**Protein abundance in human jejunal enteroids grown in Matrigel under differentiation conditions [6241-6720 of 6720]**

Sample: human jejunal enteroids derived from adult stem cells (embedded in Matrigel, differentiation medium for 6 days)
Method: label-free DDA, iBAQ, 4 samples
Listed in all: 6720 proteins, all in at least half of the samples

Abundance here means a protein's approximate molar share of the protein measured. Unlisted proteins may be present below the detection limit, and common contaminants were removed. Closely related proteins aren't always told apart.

symbol	protein_name	amount (ppm)
UHRF2	E3 ubiquitin-protein ligase UHRF2	0.77
CEP43	Centrosomal protein 43	0.76
SMARCAL1	SWI/SNF-related matrix-associated actin-dependent regulator of chromatin subfamily A-like protein 1	0.76
EPHX4	Epoxide hydrolase 4	0.76
COA5	Cytochrome c oxidase assembly factor 5	0.76
DHX33	ATP-dependent RNA helicase DHX33	0.76
MPP7	MAGUK p55 subfamily member 7	0.75
SZT2	KICSTOR complex protein SZT2	0.75
ARHGAP32	Rho GTPase-activating protein 32	0.75
PLD2	Phospholipase D2	0.75
AMD1	S-adenosylmethionine decarboxylase proenzyme	0.75
CEP131	Centrosomal protein of 131 kDa	0.75
NCOR2	Nuclear receptor corepressor 2	0.74
PRC1	Protein regulator of cytokinesis 1	0.74
AKAP13	A-kinase anchor protein 13	0.74
Zswim8	Zinc finger SWIM domain-containing protein 8	0.74
PTPN9	Tyrosine-protein phosphatase non-receptor type 9	0.74
NMT2	Glycylpeptide N-tetradecanoyltransferase 2	0.74
ARHGEF10	Rho guanine nucleotide exchange factor 10	0.74
SLC28A2	Sodium/nucleoside cotransporter 2	0.74
TRIM24	Transcription intermediary factor 1-alpha	0.73
NCAPD3	Condensin-2 complex subunit D3	0.73
TUBGCP4	Gamma-tubulin complex component 4	0.73
EHMT2	Histone-lysine N-methyltransferase EHMT2	0.73
Rab11a	Ras-related protein Rab-11A	0.73
CMC4	Cx9C motif-containing protein 4	0.73
DICER1	Endoribonuclease Dicer	0.73
HELZ	Probable helicase with zinc finger domain	0.72
CDK13	Cyclin-dependent kinase 13	0.72
CENPM	Centromere protein M	0.72
KIAA1143	Uncharacterized protein KIAA1143	0.72
PRKCZ	Protein kinase C zeta type	0.72
STARD3	StAR-related lipid transfer protein 3	0.72
MARVELD2	MARVEL domain-containing protein 2	0.72
VEZT	Vezatin	0.72
SH3PXD2B	SH3 and PX domain-containing protein 2B	0.71
COL12A1	Collagen alpha-1(XII) chain	0.71
RMDN2	Regulator of microtubule dynamics protein 2	0.71
BCAS3	BCAS3 microtubule associated cell migration factor	0.71
TBC1D30	TBC1 domain family member 30	0.71
DUSP11	RNA/RNP complex-1-interacting phosphatase	0.71
PPP1R9A	Neurabin-1	0.71
DEPDC5	GATOR1 complex protein DEPDC5	0.71
PCLAF	PCNA-associated factor	0.7
APOL2	Apolipoprotein L2	0.7
EIF4ENIF1	Eukaryotic translation initiation factor 4E transporter	0.7
SLC4A1AP	Kanadaptin	0.7
Brd9	Bromodomain-containing protein 9	0.7
NT5C3B	7-methylguanosine phosphate-specific 5'-nucleotidase	0.7
SIPA1	Signal-induced proliferation-associated protein 1	0.69
DMD	Dystrophin	0.69
ANKRD52	Serine/threonine-protein phosphatase 6 regulatory ankyrin repeat subunit C	0.69
SHFL	Shiftless antiviral inhibitor of ribosomal frameshifting protein	0.69
N4BP1	NEDD4-binding protein 1	0.69
CEP76	Centrosomal protein of 76 kDa	0.69
KDM3A	Lysine-specific demethylase 3A	0.69
SUZ12	Polycomb protein SUZ12	0.69
GRAMD1B	Protein Aster-B	0.69
RNASEL	2-5A-dependent ribonuclease	0.69
ACE	Angiotensin-converting enzyme	0.69
ZC3H13	Zinc finger CCCH domain-containing protein 13	0.68
SRCAP	Helicase SRCAP	0.68
EZH2	Histone-lysine N-methyltransferase EZH2	0.68
P3h4	Endoplasmic reticulum protein SC65	0.68
GRB10	Growth factor receptor-bound protein 10	0.68
SPATS2	Spermatogenesis-associated serine-rich protein 2	0.68
ABCC10	ATP-binding cassette sub-family C member 10	0.68
GCC1	GRIP and coiled-coil domain-containing protein 1	0.68
GDPD1	Lysophospholipase D GDPD1	0.68
TOP3A	DNA topoisomerase 3-alpha	0.68
CRYM	Ketimine reductase mu-crystallin	0.68
CCDC28A	Coiled-coil domain-containing protein 28A	0.68
CAMK1D	Calcium/calmodulin-dependent protein kinase type 1D	0.67
ITSN2	Intersectin-2	0.67
CEP97	Centrosomal protein of 97 kDa	0.67
SIKE1	Suppressor of IKBKE 1	0.67
FAM234B	Protein FAM234B	0.67
CYP2W1	Cytochrome P450 2W1	0.67
KMT2A	Histone-lysine N-methyltransferase 2A	0.67
ADARB1	Double-stranded RNA-specific editase 1	0.67
TOP1MT	DNA topoisomerase I, mitochondrial	0.66
Abhd2	Monoacylglycerol lipase ABHD2	0.66
C9	Complement component C9	0.66
LPIN1	Phosphatidate phosphatase LPIN1	0.66
ARMC9	LisH domain-containing protein ARMC9	0.66
CABIN1	Calcineurin-binding protein cabin-1	0.65
SLC26A6	Solute carrier family 26 member 6	0.65
RAD17	Cell cycle checkpoint protein RAD17	0.65
KLC3	Kinesin light chain 3	0.65
GAB1	GRB2-associated-binding protein 1	0.65
USP40	Ubiquitin carboxyl-terminal hydrolase 40	0.65
MAP3K4	Mitogen-activated protein kinase kinase kinase 4	0.65
TARS3	Threonine--tRNA ligase 2, cytoplasmic	0.65
ITIH1	Inter-alpha-trypsin inhibitor heavy chain H1	0.64
CENPC	Centromere protein C	0.64
MID1	E3 ubiquitin-protein ligase Midline-1	0.64
KIF21A	Kinesin-like protein KIF21A	0.63
TRIM5	Tripartite motif-containing protein 5	0.63
WDR91	WD repeat-containing protein 91	0.63
NAGS	N-acetylglutamate synthase, mitochondrial	0.63
ESF1	ESF1 homolog	0.62
FANCD2	Fanconi anemia group D2 protein	0.62
DST	Dystonin	0.62
PLA2G12B	Group XIIB secretory phospholipase A2-like protein	0.62
NUF2	Kinetochore protein Nuf2	0.62
UBE3B	Ubiquitin-protein ligase E3B	0.62
ARHGAP26	Rho GTPase-activating protein 26	0.62
KIDINS220	Kinase D-interacting substrate of 220 kDa	0.62
Prdm10	PR domain zinc finger protein 10	0.61
CTSL	Procathepsin L	0.61
SLC4A2	Anion exchange protein 2	0.61
Rabl2	Rab-like protein 2A	0.61
MNDA	Myeloid cell nuclear differentiation antigen	0.61
VWA2	von Willebrand factor A domain-containing protein 2	0.61
NDC80	Kinetochore protein NDC80 homolog	0.61
MANEA	Glycoprotein endo-alpha-1,2-mannosidase	0.6
CMSS1	Protein CMSS1	0.6
WDR20	WD repeat-containing protein 20	0.6
USP25	Ubiquitin carboxyl-terminal hydrolase 25	0.6
PLCB4	1-phosphatidylinositol 4,5-bisphosphate phosphodiesterase beta-4	0.6
ERCC3	General transcription and DNA repair factor IIH helicase/translocase subunit XPB	0.6
SREBF1	Sterol regulatory element-binding protein 1	0.6
STAT4	Signal transducer and activator of transcription 4	0.59
DHX57	Putative ATP-dependent RNA helicase DHX57	0.59
KIF13A	Kinesin-like protein KIF13A	0.59
OASL	2'-5'-oligoadenylate synthase-like protein	0.59
NAF1	H/ACA ribonucleoprotein complex non-core subunit NAF1	0.59
CARD11	Caspase recruitment domain-containing protein 11	0.59
TNRC6B	Trinucleotide repeat-containing gene 6B protein	0.58
PARP2	Poly [ADP-ribose] polymerase 2	0.58
PAM	Peptidyl-glycine alpha-amidating monooxygenase	0.58
ATF7IP	Activating transcription factor 7-interacting protein 1	0.58
DUS2	tRNA-dihydrouridine(20) synthase [NAD(P)+]-like	0.58
POLR3A	DNA-directed RNA polymerase III subunit RPC1	0.58
VPS41	Vacuolar protein sorting-associated protein 41 homolog	0.58
INCENP	Inner centromere protein	0.58
PITPNM3	Membrane-associated phosphatidylinositol transfer protein 3	0.57
DGKQ	Diacylglycerol kinase theta	0.57
NSD2	Histone-lysine N-methyltransferase NSD2	0.57
Gmeb1	Glucocorticoid modulatory element-binding protein 1	0.57
Slu7	Pre-mRNA-splicing factor SLU7	0.57
SRGAP2	SLIT-ROBO Rho GTPase-activating protein 2	0.57
ZNFX1	NFX1-type zinc finger-containing protein 1	0.57
FOSL1	Fos-related antigen 1	0.57
CDKAL1	Threonylcarbamoyladenosine tRNA methylthiotransferase	0.57
KIAA1191	Putative monooxygenase p33MONOX	0.56
NCAPG2	Condensin-2 complex subunit G2	0.56
NFXL1	NF-X1-type zinc finger protein NFXL1	0.56
ARHGAP29	Rho GTPase-activating protein 29	0.56
TP53BP2	Apoptosis-stimulating of p53 protein 2	0.56
ARHGAP4	Rho GTPase-activating protein 4	0.56
STIM2	Stromal interaction molecule 2	0.56
TREH	Trehalase	0.56
MTMR11	Myotubularin-related protein 11	0.55
RNF14	E3 ubiquitin-protein ligase RNF14	0.55
IGFBP4	Insulin-like growth factor-binding protein 4	0.55
ATP7A	Copper-transporting ATPase 1	0.55
ZNF316	Zinc finger protein 316	0.55
RSAD1	Radical S-adenosyl methionine domain-containing protein 1, mitochondrial	0.55
TNXB	Tenascin-X	0.55
ZNF609	Zinc finger protein 609	0.55
ANTXR2	Anthrax toxin receptor 2	0.55
DHX34	Probable ATP-dependent RNA helicase DHX34	0.54
DNAJC16	DnaJ homolog subfamily C member 16	0.54
UBR3	E3 ubiquitin-protein ligase UBR3	0.54
MTR	Methionine synthase	0.54
AFM	Afamin	0.54
MTCL1	Microtubule cross-linking factor 1	0.54
CARD6	Caspase recruitment domain-containing protein 6	0.54
TADA2B	Transcriptional adapter 2-beta	0.53
PLG	Plasminogen	0.53
TYW1/TYW1B	S-adenosyl-L-methionine-dependent tRNA 4-demethylwyosine synthase TYW1	0.53
PTK2B	Protein-tyrosine kinase 2-beta	0.53
KDM5B	Lysine-specific demethylase 5B	0.52
HYCC2	Hyccin 2	0.52
GPCPD1	Glycerophosphocholine phosphodiesterase GPCPD1	0.52
ZER1	Protein zer-1 homolog	0.52
Ranbp9	Ran-binding protein 9	0.52
USP34	Ubiquitin carboxyl-terminal hydrolase 34	0.52
INTS10	Integrator complex subunit 10	0.52
FN1	Fibronectin	0.52
BICD2	Protein bicaudal D homolog 2	0.51
PTAR1	Protein prenyltransferase alpha subunit repeat-containing protein 1	0.51
CLTCL1	Clathrin heavy chain 2	0.51
IYD	Iodotyrosine deiodinase 1	0.5
PON1	Serum paraoxonase/arylesterase 1	0.5
EEIG1	Early estrogen-induced gene 1 protein	0.5
ZFYVE26	Zinc finger FYVE domain-containing protein 26	0.5
FMNL1	Formin-like protein 1	0.5
NF2	Merlin	0.5
CDK5RAP1	Mitochondrial tRNA methylthiotransferase CDK5RAP1	0.5
Gtf2h1	General transcription factor IIH subunit 1	0.5
AP5M1	AP-5 complex subunit mu-1	0.5
ZNF800	Zinc finger protein 800	0.5
IBTK	Inhibitor of Bruton tyrosine kinase	0.49
MTMR12	Myotubularin-related protein 12	0.49
BPTF	Nucleosome-remodeling factor subunit BPTF	0.49
TTC12	Tetratricopeptide repeat protein 12	0.49
NEK3	Serine/threonine-protein kinase Nek3	0.49
Taf5l	TAF5-like RNA polymerase II p300/CBP-associated factor-associated factor 65 kDa subunit 5L	0.49
ETV3	ETS translocation variant 3	0.48
CD163	Scavenger receptor cysteine-rich type 1 protein M130	0.48
GPATCH4	G patch domain-containing protein 4	0.48
TBC1D8	TBC1 domain family member 8	0.48
ITIH4	Inter-alpha-trypsin inhibitor heavy chain H4	0.47
ATP9A	Probable phospholipid-transporting ATPase IIA	0.47
ZCCHC3	Zinc finger CCHC domain-containing protein 3	0.47
VWA5B2	von Willebrand factor A domain-containing protein 5B2	0.47
NR3C1	Glucocorticoid receptor	0.47
MTMR6	Phosphatidylinositol-3,5-bisphosphate 3-phosphatase MTMR6	0.47
GCNT1	Beta-1,3-galactosyl-O-glycosyl-glycoprotein beta-1,6-N-acetylglucosaminyltransferase	0.47
PALM2AKAP2	PALM2-AKAP2 fusion protein	0.46
HERC1	Probable E3 ubiquitin-protein ligase HERC1	0.46
RSBN1L	Lysine-specific demethylase RSBN1L	0.46
B4GALT4	Beta-1,4-galactosyltransferase 4	0.46
ICAM2	Intercellular adhesion molecule 2	0.46
SIPA1L1	Signal-induced proliferation-associated 1-like protein 1	0.46
CBX4	E3 SUMO-protein ligase CBX4	0.46
TMTC4	Protein O-mannosyl-transferase TMTC4	0.45
DMXL2	DmX-like protein 2	0.45
MED13	Mediator of RNA polymerase II transcription subunit 13	0.45
FAM135A	Protein FAM135A	0.45
PODXL	Podocalyxin	0.45
SAMD4B	Protein Smaug homolog 2	0.45
ARHGAP44	Rho GTPase-activating protein 44	0.45
IFIT3	Interferon-induced protein with tetratricopeptide repeats 3	0.45
PAXIP1	PAX-interacting protein 1	0.44
NECTIN3	Nectin-3	0.44
FAM117B	Protein FAM117B	0.44
GUF1	Translation factor GUF1, mitochondrial	0.44
USP11	Ubiquitin carboxyl-terminal hydrolase 11	0.44
Ap4e1	AP-4 complex subunit epsilon-1	0.44
EXT1	Exostosin-1	0.43
PSD3	PH and SEC7 domain-containing protein 3	0.43
CYP1A1	Cytochrome P450 1A1	0.43
PRODH	Proline dehydrogenase 1, mitochondrial	0.43
CYP4V2	Cytochrome P450 4V2	0.43
CASZ1	Zinc finger protein castor homolog 1	0.43
TUBGCP5	Gamma-tubulin complex component 5	0.43
RNF10	E3 ubiquitin-protein ligase RNF10	0.43
NAA16	N-alpha-acetyltransferase 16, NatA auxiliary subunit	0.42
HELZ2	3'-5' exoribonuclease HELZ2	0.42
SLC35E2B	Solute carrier family 35 member E2B	0.42
SDE2	Splicing regulator SDE2	0.42
ATG2B	Autophagy-related protein 2 homolog B	0.41
SLC25A51/SLC25A52	Mitochondrial nicotinamide adenine dinucleotide transporter SLC25A51	0.41
TACC2	Transforming acidic coiled-coil-containing protein 2	0.41
TONSL	Tonsoku-like protein	0.41
LFNG	Beta-1,3-N-acetylglucosaminyltransferase lunatic fringe	0.41
ERCC1	DNA excision repair protein ERCC-1	0.41
DENND1A	DENN domain-containing protein 1A	0.41
MARK3	MAP/microtubule affinity-regulating kinase 3	0.41
EHMT1	Histone-lysine N-methyltransferase EHMT1	0.41
IP6K1	Inositol hexakisphosphate kinase 1	0.41
MYRF	Myelin regulatory factor	0.41
FILIP1L	Filamin A-interacting protein 1-like	0.41
MAPKBP1	Mitogen-activated protein kinase-binding protein 1	0.41
BTNL8	Butyrophilin-like protein 8	0.4
CD109	CD109 antigen	0.4
MATN2	Matrilin-2	0.4
SPG11	Spatacsin	0.4
GPN2	GPN-loop GTPase 2	0.4
LRIG1	Leucine-rich repeats and immunoglobulin-like domains protein 1	0.4
TPX2	Targeting protein for Xklp2	0.4
BRD1	Bromodomain-containing protein 1	0.39
DDX60	Probable ATP-dependent RNA helicase DDX60	0.39
CYP4X1	Cytochrome P450 4X1	0.39
DUOX2	Dual oxidase 2	0.39
FHIP1A	FHF complex subunit HOOK-interacting protein 1A	0.39
MAPKAP1	Target of rapamycin complex 2 subunit MAPKAP1	0.39
LTBP4	Latent-transforming growth factor beta-binding protein 4	0.39
USP6NL	USP6 N-terminal-like protein	0.39
SPECC1L	Cytospin-A	0.39
ATR	Serine/threonine-protein kinase ATR	0.38
MMS22L	Protein MMS22-like	0.38
SMC6	Structural maintenance of chromosomes protein 6	0.38
JAG1	Protein jagged-1	0.38
PPP1R37	Protein phosphatase 1 regulatory subunit 37	0.38
SEC14L1	SEC14-like protein 1	0.38
PHYHD1	Phytanoyl-CoA dioxygenase domain-containing protein 1	0.38
CDR2	Cerebellar degeneration-related protein 2	0.37
WASHC2C	WASH complex subunit 2C	0.37
KIF20A	Kinesin-like protein KIF20A	0.37
MAP4K3	Mitogen-activated protein kinase kinase kinase kinase 3	0.37
AGTPBP1	Cytosolic carboxypeptidase 1	0.37
CTIF	CBP80/20-dependent translation initiation factor	0.37
PTPRG	Receptor-type tyrosine-protein phosphatase gamma	0.37
CFI	Complement factor I	0.36
UGGT2	UDP-glucose:glycoprotein glucosyltransferase 2	0.36
MYO9B	Unconventional myosin-IXb	0.36
MAST3	Microtubule-associated serine/threonine-protein kinase 3	0.36
ABL1	Tyrosine-protein kinase ABL1	0.36
AHDC1	Transcription factor Gibbin	0.35
BLTP2	Bridge-like lipid transfer protein family member 2	0.35
CCDC186	Coiled-coil domain-containing protein 186	0.35
ARHGAP45	Rho GTPase-activating protein 45	0.35
IFT140	Intraflagellar transport protein 140 homolog	0.35
MIGA1	Mitoguardin 1	0.35
AP4B1	AP-4 complex subunit beta-1	0.35
ZNF574	Zinc finger protein 574	0.35
TXNDC11	Thioredoxin domain-containing protein 11	0.35
PKD2	Polycystin-2	0.35
ECD	Protein ecdysoneless homolog	0.35
TNIP1	TNFAIP3-interacting protein 1	0.35
ERCC6	DNA excision repair protein ERCC-6	0.35
AFF4	AF4/FMR2 family member 4	0.35
ELAPOR1	Endosome/lysosome-associated apoptosis and autophagy regulator 1	0.35
POLA1	DNA polymerase alpha catalytic subunit	0.34
SBF2	Myotubularin-related protein 13	0.34
NFRKB	Nuclear factor related to kappa-B-binding protein	0.34
SIPA1L3	Signal-induced proliferation-associated 1-like protein 3	0.34
DPYD	Dihydropyrimidine dehydrogenase [NADP(+)]	0.34
ATL1	Atlastin-1	0.34
SPECC1	Cytospin-B	0.34
PHKA1	Phosphorylase b kinase regulatory subunit alpha, skeletal muscle isoform	0.34
MAST2	Microtubule-associated serine/threonine-protein kinase 2	0.33
PIEZO1	Piezo-type mechanosensitive ion channel component 1	0.33
TTC39C	Tetratricopeptide repeat protein 39C	0.33
LRRC8D	Volume-regulated anion channel subunit LRRC8D	0.33
TDRD7	Tudor domain-containing protein 7	0.33
SESTD1	SEC14 domain and spectrin repeat-containing protein 1	0.33
TRMT10A	tRNA methyltransferase 10 homolog A	0.33
REPS2	RalBP1-associated Eps domain-containing protein 2	0.32
PCSK5	Proprotein convertase subtilisin/kexin type 5	0.32
LRP8	Low-density lipoprotein receptor-related protein 8	0.32
GBP3	Guanylate-binding protein 3	0.32
TCAF2	TRPM8 channel-associated factor 2	0.32
TBC1D1	TBC1 domain family member 1	0.32
FAAP100	Fanconi anemia core complex-associated protein 100	0.32
PRKAG2	5'-AMP-activated protein kinase subunit gamma-2	0.32
CSRP2	Cysteine and glycine-rich protein 2	0.32
BLNK	B-cell linker protein	0.31
ZMYM4	Zinc finger MYM-type protein 4	0.31
ARID2	AT-rich interactive domain-containing protein 2	0.31
PTPRK	Receptor-type tyrosine-protein phosphatase kappa	0.31
CCDC71	Coiled-coil domain-containing protein 71	0.31
PDE4DIP	Myomegalin	0.3
PLEKHF2	Pleckstrin homology domain-containing family F member 2	0.3
ARIH2	E3 ubiquitin-protein ligase ARIH2	0.3
SGCD	Delta-sarcoglycan	0.3
CEP164	Centrosomal protein of 164 kDa	0.3
MORC3	MORC family CW-type zinc finger protein 3	0.3
KBTBD7/KBTBD6	Kelch repeat and BTB domain-containing protein 7	0.3
DIS3L	DIS3-like exonuclease 1	0.29
MAP2	Microtubule-associated protein 2	0.29
CHD8	Chromodomain-helicase-DNA-binding protein 8	0.29
GJB2	Gap junction beta-2 protein	0.29
ARHGAP21	Rho GTPase-activating protein 21	0.29
TIMELESS	Protein timeless homolog	0.28
ABCA2	ATP-binding cassette sub-family A member 2	0.28
CIP2A	Protein CIP2A	0.28
TYK2	Non-receptor tyrosine-protein kinase TYK2	0.28
POLE	DNA polymerase epsilon catalytic subunit A	0.27
NRDE2	Nuclear exosome regulator NRDE2	0.27
FBXO28	F-box only protein 28	0.27
EFCAB14	EF-hand calcium-binding domain-containing protein 14	0.27
SERPINE2	Glia-derived nexin	0.27
WDR62	WD repeat-containing protein 62	0.27
MYO1G	Unconventional myosin-Ig	0.27
USP36	Ubiquitin carboxyl-terminal hydrolase 36	0.27
INPP5B	Type II inositol 1,4,5-trisphosphate 5-phosphatase	0.26
ADGRG7	Adhesion G-protein coupled receptor G7	0.26
CPM	Carboxypeptidase M	0.26
SAMD9L	Sterile alpha motif domain-containing protein 9-like	0.26
WDTC1	WD and tetratricopeptide repeats protein 1	0.26
NOTCH2	Neurogenic locus notch homolog protein 2	0.26
Srgap1	SLIT-ROBO Rho GTPase-activating protein 1	0.26
ELL	RNA polymerase II elongation factor ELL	0.25
PHYHIPL	Phytanoyl-CoA hydroxylase-interacting protein-like	0.25
RIN3	Ras and Rab interactor 3	0.25
APBB2	Amyloid beta precursor protein binding family B member 2	0.25
ZFPM1	Zinc finger protein ZFPM1	0.25
KIF14	Kinesin-like protein KIF14	0.25
SCAF11	Protein SCAF11	0.25
KDM2B	Lysine-specific demethylase 2B	0.25
PMS2	Mismatch repair endonuclease PMS2	0.25
MICAL2	[F-actin]-monooxygenase MICAL2	0.24
MELK	Maternal embryonic leucine zipper kinase	0.24
BOD1L1	Biorientation of chromosomes in cell division protein 1-like 1	0.24
FAM13A	Protein FAM13A	0.24
SLC35B3	Adenosine 3'-phospho 5'-phosphosulfate transporter 2	0.24
CASP4	Caspase-4	0.23
TANGO2	Transport and Golgi organization protein 2 homolog	0.23
MAN1A1	Mannosyl-oligosaccharide 1,2-alpha-mannosidase IA	0.23
DOCK2	Dedicator of cytokinesis protein 2	0.23
TUT1	Speckle targeted PIP5K1A-regulated poly(A) polymerase	0.23
KDM6A	Lysine-specific demethylase 6A	0.23
GIGYF1	GRB10-interacting GYF protein 1	0.22
LPIN3	Phosphatidate phosphatase LPIN3	0.22
RAPGEF1	Rap guanine nucleotide exchange factor 1	0.22
WDFY3	WD repeat and FYVE domain-containing protein 3	0.22
DAAM1	Disheveled-associated activator of morphogenesis 1	0.22
TUT7	Terminal uridylyltransferase 7	0.22
SFSWAP	Splicing factor, suppressor of white-apricot homolog	0.22
CHEK1	Serine/threonine-protein kinase Chk1	0.22
ICAM1	Intercellular adhesion molecule 1	0.22
MUC6	Mucin-6	0.21
DCDC2	Doublecortin domain-containing protein 2	0.21
LIG4	DNA ligase 4	0.21
ATRX	Transcriptional regulator ATRX	0.21
RIGI	Antiviral innate immune response receptor RIG-I	0.21
TTC13	Tetratricopeptide repeat protein 13	0.21
TEX2	Testis-expressed protein 2	0.21
SOX13	Transcription factor SOX-13	0.2
CIT	Citron Rho-interacting kinase	0.2
PANK1	Pantothenate kinase 1	0.2
MYCBP2	E3 ubiquitin-protein ligase MYCBP2	0.2
AKAP12	A-kinase anchor protein 12	0.19
CHST4	Carbohydrate sulfotransferase 4	0.19
NAPB	Beta-soluble NSF attachment protein	0.19
PDE8A	High affinity cAMP-specific and IBMX-insensitive 3',5'-cyclic phosphodiesterase 8A	0.18
GPC4	Glypican-4	0.18
CHD3	Chromodomain-helicase-DNA-binding protein 3	0.18
PNISR	Arginine/serine-rich protein PNISR	0.18
FBXO38	F-box only protein 38	0.18
GNPTAB	N-acetylglucosamine-1-phosphotransferase subunits alpha/beta	0.18
RAB6B	Ras-related protein Rab-6B	0.18
KIF16B	Kinesin-like protein KIF16B	0.18
TRANK1	TPR and ankyrin repeat-containing protein 1	0.17
HPS1	BLOC-3 complex member HPS1	0.17
INTS15	Integrator complex subunit 15	0.17
SPIRE1	Protein spire homolog 1	0.17
KANSL3	KAT8 regulatory NSL complex subunit 3	0.17
TAF1L	Transcription initiation factor TFIID subunit 1-like	0.17
ELMO1	Engulfment and cell motility protein 1	0.17
SPON1	Spondin-1	0.17
ANKRD11	Ankyrin repeat domain-containing protein 11	0.16
ZFC3H1	Zinc finger C3H1 domain-containing protein	0.16
TMEM131	Transmembrane protein 131	0.16
SETX	Probable helicase senataxin	0.16
CHAF1B	Chromatin assembly factor 1 subunit B	0.15
VNN1	Pantetheinase	0.15
DDX60L	Probable ATP-dependent RNA helicase DDX60-like	0.15
KIF4A	Chromosome-associated kinesin KIF4A	0.14
ABCC5	ATP-binding cassette sub-family C member 5	0.13
DEPDC7	DEP domain-containing protein 7	0.13
INPP5D	Phosphatidylinositol 3,4,5-trisphosphate 5-phosphatase 1	0.13
DGCR8	Microprocessor complex subunit DGCR8	0.12
ERICH5	Glutamate-rich protein 5	0.12
VLDLR	Very low-density lipoprotein receptor	0.12
MRPL30	Large ribosomal subunit protein uL30m	0.12
RBL2	Retinoblastoma-like protein 2	0.12
TTF2	Transcription termination factor 2	0.12
SAMD9	Sterile alpha motif domain-containing protein 9	0.11
LZTR1	Leucine-zipper-like transcriptional regulator 1	0.11
STRIP2	Striatin-interacting protein 2	0.11
MYO1F	Unconventional myosin-If	0.11
FLNC	Filamin-C	0.11
ADGRG6	Adhesion G-protein coupled receptor G6	0.1
FMO1	Flavin-containing monooxygenase 1	0.1
SH3PXD2A	SH3 and PX domain-containing protein 2A	0.1
RPS6KA5	Ribosomal protein S6 kinase alpha-5	0.099
FOXA1/FOXA3	Hepatocyte nuclear factor 3-alpha	0.098
Taf2	Transcription initiation factor TFIID subunit 2	0.098
RICTOR	Rapamycin-insensitive companion of mTOR	0.097
RAI1	Retinoic acid-induced protein 1	0.097
DIP2A	Disco-interacting protein 2 homolog A	0.097
BAZ2B	Bromodomain adjacent to zinc finger domain protein 2B	0.096
NKTR	NK-tumor recognition protein	0.095
PIK3CD	Phosphatidylinositol 4,5-bisphosphate 3-kinase catalytic subunit delta isoform	0.093
RB1CC1	RB1-inducible coiled-coil protein 1	0.092
PGAP1	GPI inositol-deacylase	0.088
CIZ1	Cip1-interacting zinc finger protein	0.081
HPS5	BLOC-2 complex member HPS5	0.076
FER1L6	Fer-1-like protein 6	0.076
ALPK1	Alpha-protein kinase 1	0.073
MAP1B	Microtubule-associated protein 1B	0.071
ENPP3	Ectonucleotide pyrophosphatase/phosphodiesterase family member 3	0.071
PCNT	Pericentrin	0.071
DMXL1	DmX-like protein 1	0.07
NEBL	Nebulette	0.065
MAST4	Microtubule-associated serine/threonine-protein kinase 4	0.063
MAGI3	Membrane-associated guanylate kinase, WW and PDZ domain-containing protein 3	0.061
USP16	Ubiquitin carboxyl-terminal hydrolase 16	0.053
MYO10	Unconventional myosin-X	0.048
ABCC2	ATP-binding cassette sub-family C member 2	0.046
PTPN3	Tyrosine-protein phosphatase non-receptor type 3	0.039
BLTP1	Bridge-like lipid transfer protein family member 1	0.027
ERO1B	ERO1-like protein beta	0.026
SH3RF2	E3 ubiquitin-protein ligase SH3RF2	0.018